## Bos taurus UBE2M (NEDD8-conjugating enzyme Ubc12)

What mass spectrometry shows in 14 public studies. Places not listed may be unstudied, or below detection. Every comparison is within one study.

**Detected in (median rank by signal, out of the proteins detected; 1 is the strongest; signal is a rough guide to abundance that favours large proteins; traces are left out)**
soft palate epithelial cells (Bos taurus with Foot-and-mouth disease virus): rank 420 of 2400 (1 study)
submandibular gland: rank 550 of 3100 (1 study)
myoblasts: rank 740 of 4800 (1 study)
vitreous humor: rank 670 of 1200 (1 study)
cumulus cells: rank 940 of 2100 (1 study)
granulosa cells: rank 1400 of 4100 (1 study)
anterior pituitary: rank 1300 of 3800 (1 study)
cerebral cortex: rank 780 of 1200 (1 study)
testis: rank 1700 of 4400 (1 study)
MDBK cells: rank 1600 of 3100 (1 study)
sperm: rank 1500 of 2500 (1 study)
MDBK cells (Bos taurus with Caprine alphaherpesvirus 1): rank 1700 of 3100 (1 study)
arcuate nucleus: rank 2100 of 4300 (1 study)
kidney: rank 2400 of 5200 (1 study)
rumen epithelium: rank 1800 of 3000 (1 study)

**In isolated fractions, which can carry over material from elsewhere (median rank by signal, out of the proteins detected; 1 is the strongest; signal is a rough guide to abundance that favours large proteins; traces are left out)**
vitreous humor, extracellular vesicles: rank 240 of 970 (1 study)